Pseudomonas aeruginosa PA0641, Probable bacteriophage protein [Q9I5S5]

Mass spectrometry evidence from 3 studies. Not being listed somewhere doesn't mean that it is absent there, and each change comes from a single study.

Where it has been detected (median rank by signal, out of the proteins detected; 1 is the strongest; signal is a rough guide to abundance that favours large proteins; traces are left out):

- cultured cells (Pseudomonas aeruginosa with Pseudomonas phage WCHPA-P1)  rank 1900 of 3400 (1 study)

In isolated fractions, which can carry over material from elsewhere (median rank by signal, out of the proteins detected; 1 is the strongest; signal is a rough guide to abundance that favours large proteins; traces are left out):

- cultured cells, extracellular vesicles  rank 280 of 1200 (1 study)

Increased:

- oxaborole-resistant mutant 11 vs wild type [Pseudomonas aeruginosa cultured in LB medium to early stationary phase]: 2.3x (n=4)